**SWI/SNF-related matrix-associated actin-dependent regulator of chromatin subfamily E member 1 (Smarce1), Rattus norvegicus**

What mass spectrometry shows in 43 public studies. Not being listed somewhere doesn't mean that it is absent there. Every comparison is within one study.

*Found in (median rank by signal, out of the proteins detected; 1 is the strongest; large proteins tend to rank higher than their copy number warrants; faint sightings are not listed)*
* heart primordium [#780 of 7200 (1 study)]
* primitive heart tube [#1000 of 7100 (1 study)]
* INS-1 832/13 cells [#900 of 3200 (1 study)]
* INS-1 cells [#1300 of 5000 (1 study)]
* R28 cells [#1200 of 4200 (1 study)]
* astrocytes [#1300 of 3700 (1 study)]
* bone marrow mesenchymal stromal cells [#2000 of 7300 (1 study)]
* INS-1E cells [#1900 of 6300 (2 studies, 1700 to 2000)]
* thymus [#1500 of 3800 (1 study)]
* glomerulus [#2000 of 6200 (1 study)]
* atrial cardiomyocytes [#1700 of 4400 (1 study)]
* liver [#1900 of 5300 (2 studies, 1900 to 2000)]
* spleen [#1400 of 2600 (1 study)]
* kidney tubules [#2200 of 5900 (1 study)]
* neurointermediate lobe of pituitary [#2500 of 7400 (2 studies, 2400 to 2600)]
* cortical neurons [#1800 of 3300 (2 studies, 1200 to 2300)]
* spinal cord [#2400 of 6000 (2 studies, 2200 to 2700)]
* lung [#2900 of 7600 (2 studies, 2500 to 3200)]
* cultured neuronal cells [#2600 of 6300 (1 study)]
* PC12 cells [#2100 of 3700 (2 studies, 2000 to 2200)]
* testis [#2600 of 5600 (1 study)]
* cerebellum molecular layer [#2600 of 5100 (1 study)]
* cardiomyocytes [#2500 of 4700 (2 studies, 1800 to 3200)]
* nucleus accumbens [#2800 of 5900 (2 studies, 2300 to 3300)]
* prostate [#2300 of 3900 (1 study)]
* kidney [#3200 of 7300 (3 studies, 3000 to 4000)]
* hippocampus [#3100 of 6800 (4 studies, 2000 to 4800)]
* submandibular gland [#2600 of 4700 (1 study)]
* skeletal muscle [#2300 of 3400 (1 study)]
* heart [#3000 of 5400 (4 studies, 530 to 3400)]
* NR8383 cells [#3400 of 6000 (1 study)]
* cerebellar white matter [#3300 of 4900 (1 study)]
* left atrium [#3600 of 5600 (1 study)]
* right atrium [#3800 of 5700 (1 study)]

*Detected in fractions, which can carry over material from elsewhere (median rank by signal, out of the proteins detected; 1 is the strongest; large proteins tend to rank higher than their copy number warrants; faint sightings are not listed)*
* INS-1E cells, nucleus [#820 of 9300 (1 study)]
* INS-1E cells, membranes [#1400 of 9300 (1 study)]

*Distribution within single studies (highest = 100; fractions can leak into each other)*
* fractions of INS-1E cells: nucleus 100, membranes 35, whole 21, cytoplasm 3

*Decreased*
* doxorubicin vs saline — hearts of young Sprague-Dawley rats, males and females pooled — 2.6-fold (n=6)
* ATG5 knockout vs wild type — rat PC12 cells (total cell lysate) — 2-fold (n=3)

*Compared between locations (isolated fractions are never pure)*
* cytoplasm vs total lysate — Rattus norvegicus INS-1E cells — 9-fold lower (n=3)
* nucleus vs total lysate — Rattus norvegicus INS-1E cells — 4.5-fold higher (n=3)
* left atrium vs left ventricle — heart tissue of rats — 1.7-fold higher (n=3)
* leg muscle vs kidney — Rattus norvegicus — 1.7-fold higher (n=4)
* testis vs kidney — Rattus norvegicus — 1.6-fold higher (n=4)